**ech-8 (Enoyl-CoA Hydratase), Caenorhabditis elegans**

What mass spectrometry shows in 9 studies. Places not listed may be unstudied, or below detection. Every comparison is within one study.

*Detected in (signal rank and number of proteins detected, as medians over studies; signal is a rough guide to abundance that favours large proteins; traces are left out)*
- intestine: no. 1300 of 2100 (1 study)
- whole organism: no. 2600 of 5300 (1 study)
- whole animal: no. 3000 of 5200 (2 studies, 2800 to 3200)
- whole body: no. 3100 of 5100 (2 studies, 3000 to 3100)

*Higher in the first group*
- 1-day-old adult Caenorhabditis elegans wild-type worms; cisplatin (300 ug/ml, 6 h) vs untreated: 1.4x (n=4)

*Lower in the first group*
- insoluble protein aggregates from Caenorhabditis elegans; day 6 vs day 0, wild type: 1.5x (n=3)
- insoluble fraction of lysate from non-synchronized hsp-17 deletion Caenorhabditis elegans heated at 37 °C; added Sip1 vs no added chaperone: 1.7x (n=4)

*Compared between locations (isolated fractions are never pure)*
- Caenorhabditis elegans; gonad vs intestine, single-worm tissue: quantified only in intestine, 1 worm (n=6)